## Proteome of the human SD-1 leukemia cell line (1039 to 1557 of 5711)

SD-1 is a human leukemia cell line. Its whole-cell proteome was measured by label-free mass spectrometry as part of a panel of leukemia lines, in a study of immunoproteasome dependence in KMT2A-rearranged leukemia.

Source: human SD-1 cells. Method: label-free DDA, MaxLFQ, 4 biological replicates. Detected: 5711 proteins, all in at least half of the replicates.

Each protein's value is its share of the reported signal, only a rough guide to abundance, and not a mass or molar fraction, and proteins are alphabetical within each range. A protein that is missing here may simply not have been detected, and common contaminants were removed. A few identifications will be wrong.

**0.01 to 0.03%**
  AASDHPPT (L-aminoadipate-semialdehyde dehydrogenase-phosphopantetheinyl transferase)
  ABHD14B (Putative protein-lysine deacylase ABHD14B)
  ABRACL (Costars family protein ABRACL)
  ACAD9 (Complex I assembly factor ACAD9, mitochondrial)
  ACAP1 (Arf-GAP with coiled-coil, ANK repeat and PH domain-containing protein 1)
  ACAT2 (Acetyl-CoA acetyltransferase, cytosolic)
  ACOT7 (Cytosolic acyl coenzyme A thioester hydrolase)
  ACP1 (Low molecular weight phosphotyrosine protein phosphatase)
  ACTL6A (Actin-like protein 6A)
  ADRM1 (Proteasomal ubiquitin receptor ADRM1)
  AGK (Acylglycerol kinase, mitochondrial)
  AGPS (Alkyldihydroxyacetonephosphate synthase, peroxisomal)
  AKAP17A (A-kinase anchor protein 17A)
  ALDH16A1 (Aldehyde dehydrogenase family 16 member A1)
  ALDH1B1 (Aldehyde dehydrogenase X, mitochondrial)
  ALDOC (Fructose-bisphosphate aldolase C)
  ANKRD44 (Serine/threonine-protein phosphatase 6 regulatory ankyrin repeat subunit B)
  ANXA1 (Annexin A1)
  AP1G1 (AP-1 complex subunit gamma-1)
  AP1M1 (AP-1 complex subunit mu-1)
  AP2A2 (AP-2 complex subunit alpha-2)
  AP2B1 (AP-2 complex subunit beta)
  AP2M1 (AP-2 complex subunit mu)
  AP3B1 (AP-3 complex subunit beta-1)
  AP3D1 (AP-3 complex subunit delta-1)
  APMAP (Adipocyte plasma membrane-associated protein)
  ARFGAP2 (ADP-ribosylation factor GTPase-activating protein 2)
  ARFGEF1 (Brefeldin A-inhibited guanine nucleotide-exchange protein 1)
  ARGLU1 (Arginine and glutamate-rich protein 1)
  ARHGAP45 (Rho GTPase-activating protein 45)
  ARID1A (AT-rich interactive domain-containing protein 1A)
  ARL8B (ADP-ribosylation factor-like protein 8B)
  ARPC5L (Actin-related protein 2/3 complex subunit 5-like protein)
  ASCC3 (Activating signal cointegrator 1 complex subunit 3)
  ASNS (Asparagine synthetase [glutamine-hydrolyzing])
  ATOX1 (Copper transport protein ATOX1)
  ATP13A1 (Endoplasmic reticulum transmembrane helix translocase)
  ATP5F1D (ATP synthase F(1) complex subunit delta, mitochondrial)
  ATP5ME (ATP synthase F(0) complex subunit e, mitochondrial)
  ATP5MG (ATP synthase F(0) complex subunit g, mitochondrial)
  ATP5MK (ATP synthase F(0) complex subunit k, mitochondrial)
  ATP6V1B2 (V-type proton ATPase subunit B, brain isoform)
  ATXN10 (Ataxin-10)
  BAG2 (BAG family molecular chaperone regulator 2)
  BAX (Apoptosis regulator BAX)
  BLMH (Bleomycin hydrolase)
  BOP1 (Ribosome biogenesis protein BOP1)
  BRD4 (Bromodomain-containing protein 4)
  BST2 (Bone marrow stromal antigen 2)
  BYSL (Bystin)
  CAPN1 (Calpain-1 catalytic subunit)
  CARMIL1 (F-actin-uncapping protein LRRC16A)
  CASP3 (Caspase-3)
  CAST (Calpastatin)
  CCDC47 (PAT complex subunit CCDC47)
  CCDC88B (Coiled-coil domain-containing protein 88B)
  CD2AP (CD2-associated protein)
  CD53 (Leukocyte surface antigen CD53)
  CD59 (CD59 glycoprotein)
  CD70 (CD70 antigen)
  CDK11B/CDK11A (Cyclin-dependent kinase 11B)
  CEBPZ (CCAAT/enhancer-binding protein zeta)
  CHAMP1 (Chromosome alignment-maintaining phosphoprotein 1)
  CHERP (Calcium homeostasis endoplasmic reticulum protein)
  CHMP4B (Charged multivesicular body protein 4b)
  CHTOP (Chromatin target of PRMT1 protein)
  CIAPIN1 (Anamorsin)
  CIRBP (Cold-inducible RNA-binding protein)
  CLPX (ATP-dependent clpX-like chaperone, mitochondrial)
  CNPY2 (Protein canopy homolog 2)
  COMT (Catechol O-methyltransferase)
  COPS4 (COP9 signalosome complex subunit 4)
  COTL1 (Coactosin-like protein)
  COX7C (Cytochrome c oxidase subunit 7C, mitochondrial)
  CPSF2 (Cleavage and polyadenylation specificity factor subunit 2)
  CPSF7 (Cleavage and polyadenylation specificity factor subunit 7)
  CTBP1 (C-terminal-binding protein 1)
  CTNNA1 (Catenin alpha-1)
  CTNND1 (Catenin delta-1)
  CTSD (Cathepsin D)
  CTSH (Pro-cathepsin H)
  CUL1 (Cullin-1)
  CUL3 (Cullin-3)
  CUL4A (Cullin-4A)
  CYB5A (Cytochrome b5)
  CYB5R3 (NADH-cytochrome b5 reductase 3)
  CYCS (Cytochrome c)
  CYFIP1 (Cytoplasmic FMR1-interacting protein 1)
  CYRIB (CYFIP-related Rac1 interactor B)
  DARS2 (Aspartate--tRNA ligase, mitochondrial)
  DCPS (m7GpppX diphosphatase)
  DDX23 (Probable ATP-dependent RNA helicase DDX23)
  DDX27 (Probable ATP-dependent RNA helicase DDX27)
  DDX39A (ATP-dependent RNA helicase DDX39A)
  DDX42 (ATP-dependent RNA helicase DDX42)
  DDX47 (Probable ATP-dependent RNA helicase DDX47)
  DDX54 (ATP-dependent RNA helicase DDX54)
  DDX56 (Probable ATP-dependent RNA helicase DDX56)
  DLAT (Dihydrolipoyllysine-residue acetyltransferase component of pyruvate dehydrogenase complex, mitochondrial)
  DNAJA3 (DnaJ homolog subfamily A member 3, mitochondrial)
  DNAJB1 (DnaJ homolog subfamily B member 1)
  DNAJB11 (DnaJ homolog subfamily B member 11)
  DYNC1I2 (Cytoplasmic dynein 1 intermediate chain 2)
  DYNC1LI1 (Cytoplasmic dynein 1 light intermediate chain 1)
  E9PSI1 (Transmembrane 9 superfamily member)
  EBNA1BP2 (Probable rRNA-processing protein EBP2)
  ECI1 (Enoyl-CoA delta isomerase 1, mitochondrial)
  EDC4 (Enhancer of mRNA-decapping protein 4)
  EIF2AK2 (Interferon-induced, double-stranded RNA-activated protein kinase)
  ELAC2 (Zinc phosphodiesterase ELAC protein 2)
  ELOA (Elongin-A)
  ELOC (Elongin-C)
  EMC1 (ER membrane protein complex subunit 1)
  ENSA (Alpha-endosulfine)
  ENTPD1 (Ectonucleoside triphosphate diphosphohydrolase 1)
  EPB41 (Protein 4.1)
  EPS15 (Epidermal growth factor receptor substrate 15)
  ERAP1 (Endoplasmic reticulum aminopeptidase 1)
  EWSR1 (RNA-binding protein EWS)
  EXOC4 (Exocyst complex component 4)
  FAF2 (FAS-associated factor 2)
  FAM98B (Protein FAM98B)
  FANCI (Fanconi anemia group I protein)
  FLOT1 (Flotillin-1)
  FMNL1 (Formin-like protein 1)
  FTH1 (Ferritin heavy chain)
  FTSJ3 (pre-rRNA 2'-O-ribose RNA methyltransferase FTSJ3)
  FUBP3 (Far upstream element-binding protein 3)
  FXR1 (RNA-binding protein FXR1)
  GBE1 (1,4-alpha-glucan-branching enzyme)
  GBF1 (Golgi-specific brefeldin A-resistance guanine nucleotide exchange factor 1)
  GET3 (ATPase GET3)
  GGH (Gamma-glutamyl hydrolase)
  GIGYF2 (GRB10-interacting GYF protein 2)
  GINS3 (DNA replication complex GINS protein PSF3)
  GLG1 (Golgi apparatus protein 1)
  GMEB2 (Glucocorticoid modulatory element-binding protein 2)
  GMFG (Glia maturation factor gamma)
  GNAS (Guanine nucleotide-binding protein G(s) subunit alpha isoforms short)
  GNG5 (Guanine nucleotide-binding protein G(I)/G(S)/G(O) subunit gamma-5)
  GOLGB1 (Golgin subfamily B member 1)
  GORASP2 (Golgi reassembly-stacking protein 2)
  GRK2 (Beta-adrenergic receptor kinase 1)
  GRWD1 (Glutamate-rich WD repeat-containing protein 1)
  GSS (Glutathione synthetase)
  GTF2F2 (General transcription factor IIF subunit 2)
  H2AC11/H2AC14/H2AC12/… (Histone H2A type 1)
  H2AC21 (Histone H2A type 2-B)
  H2AX (Histone H2AX)
  HEXA (Beta-hexosaminidase subunit alpha)
  HIBCH (3-hydroxyisobutyryl-CoA hydrolase, mitochondrial)
  HMGCS1 (Hydroxymethylglutaryl-CoA synthase, cytoplasmic)
  HMGN1 (Non-histone chromosomal protein HMG-14)
  HMGN5 (High mobility group nucleosome-binding domain-containing protein 5)
  HMOX2 (Heme oxygenase 2)
  HSD17B12 (Very-long-chain 3-oxoacyl-CoA reductase)
  HSPA4L (Heat shock 70 kDa protein 4L)
  IARS2 (Isoleucine--tRNA ligase, mitochondrial)
  IFI30 (Gamma-interferon-inducible lysosomal thiol reductase)
  IGF2BP3 (Insulin-like growth factor 2 mRNA-binding protein 3)
  ILK (Scaffold protein ILK)
  ILKAP (Integrin-linked kinase-associated serine/threonine phosphatase 2C)
  INPP5D (Phosphatidylinositol 3,4,5-trisphosphate 5-phosphatase 1)
  INTS3 (Integrator complex subunit 3)
  IPO9 (Importin-9)
  ISG15 (Ubiquitin-like protein ISG15)
  ISG20 (Interferon-stimulated gene 20 kDa protein)
  ITGB7 (Integrin beta-7)
  JPT2 (Jupiter microtubule associated homolog 2)
  KIF21A (Kinesin-like protein KIF21A)
  KIF2A (Kinesin-like protein KIF2A)
  KPNA1 (Importin subunit alpha-5)
  KYNU (Kynureninase)
  LIG1 (DNA ligase 1)
  LIMD2 (LIM domain-containing protein 2)
  LPXN (Leupaxin)
  LRBA (Lipopolysaccharide-responsive and beige-like anchor protein)
  LRRC40 (Leucine-rich repeat-containing protein 40)
  LRRC47 (Leucine-rich repeat-containing protein 47)
  LSM8 (U6 snRNA-associated Sm-like protein LSm8)
  LY75 (Lymphocyte antigen 75)
  LYAR (Cell growth-regulating nucleolar protein)
  LYPLA1 (Acyl-protein thioesterase 1)
  M6PR (Cation-dependent mannose-6-phosphate receptor)
  MAD1L1 (Mitotic spindle assembly checkpoint protein MAD1)
  MAGOHB/MAGOH (Protein mago nashi homolog 2)
  MAN2C1 (Alpha-mannosidase 2C1)
  MAP2K1 (Dual specificity mitogen-activated protein kinase kinase 1)
  MAP2K2 (Dual specificity mitogen-activated protein kinase kinase 2)
  MARCKSL1 (MARCKS-related protein)
  MBNL1 (Muscleblind-like protein 1)
  MCCC2 (Methylcrotonoyl-CoA carboxylase beta chain, mitochondrial)
  MCMBP (Mini-chromosome maintenance complex-binding protein)
  MDN1 (Midasin)
  ME2 (NAD-dependent malic enzyme, mitochondrial)
  MEMO1 (Protein MEMO1)
  METAP1 (Methionine aminopeptidase 1)
  METAP2 (Methionine aminopeptidase 2)
  MLEC (Malectin)
  MMS19 (MMS19 nucleotide excision repair protein homolog)
  MOB1A (MOB kinase activator 1A)
  MOGS (Mannosyl-oligosaccharide glucosidase)
  MRPL37 (Large ribosomal subunit protein mL37)
  MRPL46 (Large ribosomal subunit protein mL46)
  MRPS22 (Small ribosomal subunit protein mS22)
  MRPS27 (Small ribosomal subunit protein mS27)
  MRPS5 (Small ribosomal subunit protein uS5m)
  MTAP (S-methyl-5'-thioadenosine phosphorylase)
  MTCH2 (Mitochondrial carrier homolog 2)
  MTHFD1L (Monofunctional C1-tetrahydrofolate synthase, mitochondrial)
  MYCBP (c-Myc-binding protein)
  MYCBP2 (E3 ubiquitin-protein ligase MYCBP2)
  NAA10 (N-alpha-acetyltransferase 10)
  NAA50 (N-alpha-acetyltransferase 50)
  NAGK (N-acetyl-D-glucosamine kinase)
  NANS (N-acetylneuraminate-9-phosphate synthase)
  NARS1 (Asparagine--tRNA ligase, cytoplasmic)
  NCAPG (Condensin complex subunit 3)
  NCAPH (Condensin complex subunit 2)
  NCF1/NCF1B/NCF1C (Neutrophil cytosol factor 1)
  NDUFA4 (Cytochrome c oxidase subunit NDUFA4)
  NDUFA5 (NADH dehydrogenase [ubiquinone] 1 alpha subcomplex subunit 5)
  NDUFB10 (NADH dehydrogenase [ubiquinone] 1 beta subcomplex subunit 10)
  NDUFV1 (NADH dehydrogenase [ubiquinone] flavoprotein 1, mitochondrial)
  NEK9 (Serine/threonine-protein kinase Nek9)
  NIBAN1 (Protein Niban 1)
  NIFK (MKI67 FHA domain-interacting nucleolar phosphoprotein)
  NKRF (NF-kappa-B-repressing factor)
  NMT1 (Glycylpeptide N-tetradecanoyltransferase 1)
  NOB1 (RNA-binding protein NOB1)
  NOC2L (Nucleolar complex protein 2 homolog)
  NOC3L (Nucleolar complex protein 3 homolog)
  NOC4L (Nucleolar complex protein 4 homolog)
  NOL6 (Nucleolar protein 6)
  NOP14 (Nucleolar protein 14)
  NPLOC4 (Nuclear protein localization protein 4 homolog)
  NRDC (Nardilysin)
  NSF (Vesicle-fusing ATPase)
  NT5DC1 (5'-nucleotidase domain-containing protein 1)
  NUP107 (Nuclear pore complex protein Nup107)
  NUP133 (Nuclear pore complex protein Nup133)
  NUP153 (Nuclear pore complex protein Nup153)
  NUP160 (Nuclear pore complex protein Nup160)
  NUP62 (Nuclear pore glycoprotein p62)
  OGT (UDP-N-acetylglucosamine--peptide N-acetylglucosaminyltransferase 110 kDa subunit)
  OPA1 (Dynamin-like GTPase OPA1, mitochondrial)
  OSBP (Oxysterol-binding protein 1)
  OXA1L (Mitochondrial inner membrane protein OXA1L)
  OXSR1 (Serine/threonine-protein kinase OSR1)
  PACSIN2 (Protein kinase C and casein kinase substrate in neurons protein 2)
  PAFAH1B1 (Platelet-activating factor acetylhydrolase IB subunit beta)
  PAFAH1B3 (Platelet-activating factor acetylhydrolase IB subunit alpha1)
  PCK2 (Phosphoenolpyruvate carboxykinase [GTP], mitochondrial)
  PCM1 (Pericentriolar material 1 protein)
  PCMT1 (Protein-L-isoaspartate(D-aspartate) O-methyltransferase)
  PCNP (PEST proteolytic signal-containing nuclear protein)
  PDCD10 (Programmed cell death protein 10)
  PDCD4 (Programmed cell death protein 4)
  PDHB (Pyruvate dehydrogenase E1 component subunit beta, mitochondrial)
  PDXDC1 (Pyridoxal-dependent decarboxylase domain-containing protein 1)
  PELP1 (Proline-, glutamic acid- and leucine-rich protein 1)
  PFDN1 (Prefoldin subunit 1)
  PFDN2 (Prefoldin subunit 2)
  PFDN5 (Prefoldin subunit 5)
  PFDN6 (Prefoldin subunit 6)
  PGAM5 (Serine/threonine-protein phosphatase PGAM5, mitochondrial)
  PHF5A (PHD finger-like domain-containing protein 5A)
  PHPT1 (14 kDa phosphohistidine phosphatase)
  PLAA (Phospholipase A-2-activating protein)
  PLPBP (Pyridoxal phosphate homeostasis protein)
  PLRG1 (Pleiotropic regulator 1)
  PLXNB2 (Plexin-B2)
  PML (Protein PML)
  PMPCB (Mitochondrial-processing peptidase subunit beta)
  PMVK (Phosphomevalonate kinase)
  PNPO (Pyridoxine-5'-phosphate oxidase)
  POLD1 (DNA polymerase delta catalytic subunit)
  POLR1A (DNA-directed RNA polymerase I subunit RPA1)
  POLR2H (DNA-directed RNA polymerases I, II, and III subunit RPABC3)
  POP1 (Ribonucleases P/MRP protein subunit POP1)
  PPID (Peptidyl-prolyl cis-trans isomerase D)
  PPIF (Peptidyl-prolyl cis-trans isomerase F, mitochondrial)
  PPP1R18 (Phostensin)
  PPP1R7 (Protein phosphatase 1 regulatory subunit 7)
  PPP2R2A (Serine/threonine-protein phosphatase 2A 55 kDa regulatory subunit B alpha isoform)
  PPP5C (Serine/threonine-protein phosphatase 5)
  PPP6R1 (Serine/threonine-protein phosphatase 6 regulatory subunit 1)
  PPP6R3 (Serine/threonine-protein phosphatase 6 regulatory subunit 3)
  PREP (Prolyl endopeptidase)
  PRKCB (Protein kinase C beta type)
  PRKCD (Protein kinase C delta type)
  PRPF3 (U4/U6 small nuclear ribonucleoprotein Prp3)
  PRPF31 (U4/U6 small nuclear ribonucleoprotein Prp31)
  PRPF4 (U4/U6 small nuclear ribonucleoprotein Prp4)
  PRPSAP2 (Phosphoribosyl pyrophosphate synthase-associated protein 2)
  PSAT1 (Phosphoserine aminotransferase)
  PSMB3 (Proteasome subunit beta type-3)
  PSMB4 (Proteasome subunit beta type-4)
  PSMB5 (Proteasome subunit beta type-5)
  PSMB6 (Proteasome subunit beta type-6)
  PSMB7 (Proteasome subunit beta type-7)
  PSMB9 (Proteasome subunit beta type-9)
  PSMD14 (26S proteasome non-ATPase regulatory subunit 14)
  PSMD5 (26S proteasome non-ATPase regulatory subunit 5)
  PSMD9 (26S proteasome non-ATPase regulatory subunit 9)
  PTCD3 (Small ribosomal subunit protein mS39)
  PTK2B (Protein-tyrosine kinase 2-beta)
  PTPN11 (Tyrosine-protein phosphatase non-receptor type 11)
  PUM3 (Pumilio homolog 3)
  PWP2 (Periodic tryptophan protein 2 homolog)
  PYCARD (Apoptosis-associated speck-like protein containing a CARD)
  PYCR2 (Pyrroline-5-carboxylate reductase 2)
  RAB2A (Ras-related protein Rab-2A)
  RAB35 (Ras-related protein Rab-35)
  RAB3GAP1 (Rab3 GTPase-activating protein catalytic subunit)
  RAB5C (Ras-related protein Rab-5C)
  RAB9A (Ras-related protein Rab-9A)
  RBM10 (RNA-binding protein 10)
  RBM12 (RNA-binding protein 12)
  RBM26 (RNA-binding protein 26)
  RCN1 (Reticulocalbin-1)
  RCSD1 (CapZ-interacting protein)
  RDX (Radixin)
  RECQL5 (ATP-dependent DNA helicase Q5)
  RFC2 (Replication factor C subunit 2)
  RFC5 (Replication factor C subunit 5)
  RHOG (Rho-related GTP-binding protein RhoG)
  RNF20 (E3 ubiquitin-protein ligase BRE1A)
  RO60 (RNA-binding protein RO60)
  RPA2 (Replication protein A 32 kDa subunit)
  RPA3 (Replication protein A 14 kDa subunit)
  RPL37A (Ribosomal protein L37a)
  RPL7L1 (Ribosomal protein uL30-like)
  RPS27L (Ribosomal protein eS27-like)
  RPS6KA1 (Ribosomal protein S6 kinase alpha-1)
  RRP1B (Ribosomal RNA processing protein 1 homolog B)
  RSU1 (Ras suppressor protein 1)
  RTTN (Rotatin)
  S100A11 (Protein S100-A11)
  SAMM50 (Sorting and assembly machinery component 50 homolog)
  SAR1A (Small COPII coat GTPase SAR1A)
  SARS2 (Serine--tRNA ligase, mitochondrial)
  SASH3 (SAM and SH3 domain-containing protein 3)
  SCAMP3 (Secretory carrier-associated membrane protein 3)
  SCRIB (Protein scribble homolog)
  SDF2L1 (Stromal cell-derived factor 2-like protein 1)
  SDHB (Succinate dehydrogenase [ubiquinone] iron-sulfur subunit, mitochondrial)
  SEC13 (Protein SEC13 homolog)
  SEC16A (Protein transport protein Sec16A)
  SEC23IP (SEC23-interacting protein)
  SEC24C (Protein transport protein Sec24C)
  SEPTIN11 (Septin-11)
  SF3A2 (Splicing factor 3A subunit 2)
  SF3B5 (Splicing factor 3B subunit 5)
  SGTA (Small glutamine-rich tetratricopeptide repeat-containing protein alpha)
  SH3BGRL (Adapter SH3BGRL)
  SH3BP1 (SH3 domain-binding protein 1)
  SH3GLB1 (Endophilin-B1)
  SKIC8 (Superkiller complex protein 8)
  SLK (STE20-like serine/threonine-protein kinase)
  SLTM (SAFB-like transcription modulator)
  SMARCA4 (SWI/SNF-related matrix-associated actin-dependent regulator of chromatin subfamily A member 4)
  SMCHD1 (Structural maintenance of chromosomes flexible hinge domain-containing protein 1)
  SMS (Spermine synthase)
  SMU1 (WD40 repeat-containing protein SMU1)
  SNAP23 (Synaptosomal-associated protein 23)
  SNRPB/SNRPN (Small nuclear ribonucleoprotein-associated proteins B and B')
  SNRPB2 (U2 small nuclear ribonucleoprotein B'')
  SNRPC (U1 small nuclear ribonucleoprotein C)
  SNRPD1 (Small nuclear ribonucleoprotein Sm D1)
  SNRPD3 (Small nuclear ribonucleoprotein Sm D3)
  SNRPE (Small nuclear ribonucleoprotein E)
  SNRPF (Small nuclear ribonucleoprotein F)
  SNW1 (SNW domain-containing protein 1)
  SNX1 (Sorting nexin-1)
  SNX2 (Sorting nexin-2)
  SNX5 (Sorting nexin-5)
  SOD2 (Superoxide dismutase [Mn], mitochondrial)
  SPCS2 (Signal peptidase complex subunit 2)
  SQOR (Sulfide:quinone oxidoreductase, mitochondrial)
  SRPRA (Signal recognition particle receptor subunit alpha)
  SRPRB (Signal recognition particle receptor subunit beta)
  SRRM1 (Serine/arginine repetitive matrix protein 1)
  SRSF11 (Serine/arginine-rich splicing factor 11)
  SRSF5 (Serine/arginine-rich splicing factor 5)
  SRSF9 (Serine/arginine-rich splicing factor 9)
  SSR1 (Translocon-associated protein subunit alpha)
  STAT5A (Signal transducer and activator of transcription 5A)
  STXBP2 (Syntaxin-binding protein 2)
  SUCLA2 (Succinate--CoA ligase [ADP-forming] subunit beta, mitochondrial)
  SUMO1 (Small ubiquitin-related modifier 1)
  SUPT5H (Transcription elongation factor SPT5)
  SUPT6H (Transcription elongation factor SPT6)
  TAP1 (Antigen peptide transporter 1)
  TAP2 (Antigen peptide transporter 2)
  TAPBP (Tapasin)
  TBL3 (Transducin beta-like protein 3)
  TCEA1 (Transcription elongation factor A protein 1)
  TECR (Very-long-chain enoyl-CoA reductase)
  TES (Testin)
  THUMPD1 (THUMP domain-containing protein 1)
  TIAL1 (Nucleolysin TIAR)
  TIPRL (TIP41-like protein)
  TKFC (Triokinase/FMN cyclase)
  TM9SF2 (Transmembrane 9 superfamily member 2)
  TMED10 (Transmembrane emp24 domain-containing protein 10)
  TMED9 (Transmembrane emp24 domain-containing protein 9)
  TMEM214 (Transmembrane protein 214)
  TMOD3 (Tropomodulin-3)
  TNFAIP8 (Tumor necrosis factor alpha-induced protein 8)
  TOMM20 (Mitochondrial import receptor subunit TOM20 homolog)
  TOMM40 (Mitochondrial import receptor subunit TOM40 homolog)
  TOMM5 (Mitochondrial import receptor subunit TOM5 homolog)
  TOR1AIP1 (Torsin-1A-interacting protein 1)
  TPD52L2 (Tumor protein D54)
  TRIM4 (E3 ubiquitin-protein ligase TRIM4)
  TRMT10C (tRNA methyltransferase 10 homolog C)
  TSNAX (Translin-associated protein X)
  TSR1 (Pre-rRNA-processing protein TSR1 homolog)
  TUBB8/TUBB8B (Tubulin beta-8 chain)
  TUBG1/TUBG2 (Tubulin gamma-1 chain)
  TXNRD1 (Thioredoxin reductase 1, cytoplasmic)
  TYMS (Thymidylate synthase)
  UBA7 (Ubiquitin-like modifier-activating enzyme 7)
  UBE2K (Ubiquitin-conjugating enzyme E2 K)
  UBE2M (NEDD8-conjugating enzyme Ubc12)
  UBE2O ((E3-independent) E2 ubiquitin-conjugating enzyme)
  UBR5 (E3 ubiquitin-protein ligase UBR5)
  UBXN1 (UBX domain-containing protein 1)
  UBXN7 (UBX domain-containing protein 7)
  UCHL3 (Ubiquitin carboxyl-terminal hydrolase isozyme L3)
  UFL1 (E3 UFM1-protein ligase 1)
  UFM1 (Ubiquitin-fold modifier 1)
  UGDH (UDP-glucose 6-dehydrogenase)
  UHRF1 (E3 ubiquitin-protein ligase UHRF1)
  UNC45A (Protein unc-45 homolog A)
  UQCRB (Cytochrome b-c1 complex subunit 7)
  UQCRH (Cytochrome b-c1 complex subunit 6, mitochondrial)
  UQCRQ (Cytochrome b-c1 complex subunit 8)
  USP10 (Ubiquitin carboxyl-terminal hydrolase 10)
  USP15 (Ubiquitin carboxyl-terminal hydrolase 15)
  USP39 (Ubiquitin carboxyl-terminal hydrolase 39)
  UTP14A (U3 small nucleolar RNA-associated protein 14 homolog A)
  UTP20 (Small subunit processome component 20 homolog)
  VAMP8 (Vesicle-associated membrane protein 8)
  VBP1 (Prefoldin subunit 3)
  VPS13C (Intermembrane lipid transfer protein VPS13C)
  VPS29 (Vacuolar protein sorting-associated protein 29)
  VPS4B (Vacuolar protein sorting-associated protein 4B)
  WBP11 (WW domain-binding protein 11)
  WDR12 (Ribosome biogenesis protein WDR12)
  WDR3 (WD repeat-containing protein 3)
  WDR36 (WD repeat-containing protein 36)
  WDR43 (WD repeat-containing protein 43)
  WDR77 (Methylosome protein WDR77)
  XPNPEP1 (Xaa-Pro aminopeptidase 1)
  XPO5 (Exportin-5)
  XPO7 (Exportin-7)
  YBX3 (Y-box-binding protein 3)
  YLPM1 (YLP motif-containing protein 1)
  YY1 (Transcriptional repressor protein YY1)
  ZFR (Zinc finger RNA-binding protein)
  ZNRD2 (Protein ZNRD2)
  ZRANB2 (Zinc finger Ran-binding domain-containing protein 2)
  ZYX (Zyxin)

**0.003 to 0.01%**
  AQR (RNA helicase aquarius)
  BLVRB (Flavin reductase (NADPH))
  BMS1 (Ribosome biogenesis protein BMS1 homolog)
  CAPG (Macrophage-capping protein)
  CARM1 (Histone-arginine methyltransferase CARM1)
  CCDC50 (Coiled-coil domain-containing protein 50)
  CCDC6 (Coiled-coil domain-containing protein 6)
  CLIP2 (CAP-Gly domain-containing linker protein 2)
  COPS3 (COP9 signalosome complex subunit 3)
  COX7A2 (Cytochrome c oxidase subunit 7A2, mitochondrial)
  CPSF1 (Cleavage and polyadenylation specificity factor subunit 1)
  CPT1A (Carnitine O-palmitoyltransferase 1, liver isoform)
  CSRP1 (Cysteine and glycine-rich protein 1)
  CSTF2T (Cleavage stimulation factor subunit 2 tau variant)
  DNAJC9 (DnaJ homolog subfamily C member 9)
  DYNLL1 (Dynein light chain 1, cytoplasmic)
  EEF1E1 (Eukaryotic translation elongation factor 1 epsilon-1)
  EMD (Emerin)
  ETHE1 (Persulfide dioxygenase ETHE1, mitochondrial)
  F5H0B0
  FKBP11 (Peptidyl-prolyl cis-trans isomerase FKBP11)
  GATAD2A (Transcriptional repressor p66-alpha)
  GRSF1 (G-rich sequence factor 1)
  H0YIV9 (Glutamyl-tRNA(Gln) amidotransferase subunit C, mitochondrial)
  H1-10 (Histone H1.10)
  HDGFL2 (Hepatoma-derived growth factor-related protein 2)
  HM13 (Signal peptide peptidase)
  HSPB1 (Heat shock protein beta-1)
  IK (Protein Red)
  ITPA (Inosine triphosphate pyrophosphatase)
  LSM6 (U6 snRNA-associated Sm-like protein LSm6)
  LUC7L3 (Luc7-like protein 3)
  NCF2 (Neutrophil cytosol factor 2)
  PARN (Poly(A)-specific ribonuclease PARN)
  PARVG (Gamma-parvin)
  PDXK (Pyridoxal kinase)
  PPM1A (Protein phosphatase 1A)
  RAB6A (Ras-related protein Rab-6A)
  RFC4 (Replication factor C subunit 4)
  RNF40 (E3 ubiquitin-protein ligase BRE1B)
  RRP1 (Ribosomal RNA processing protein 1 homolog A)
  SCYL1 (N-terminal kinase-like protein)
  SLC16A1 (Monocarboxylate transporter 1)
  SORD (Sorbitol dehydrogenase)
  STIM1 (Stromal interaction molecule 1)
  STRBP (Spermatid perinuclear RNA-binding protein)
  SYK (Tyrosine-protein kinase SYK)
  TLN2 (Talin-2)
  TMSB10 (Thymosin beta-10)
  TRAF1 (TNF receptor-associated factor 1)
  UFC1 (Ubiquitin-fold modifier-conjugating enzyme 1)
  WDR18 (WD repeat-containing protein 18)
  YTHDF2 (YTH domain-containing family protein 2)
  ZNF638 (Zinc finger protein 638)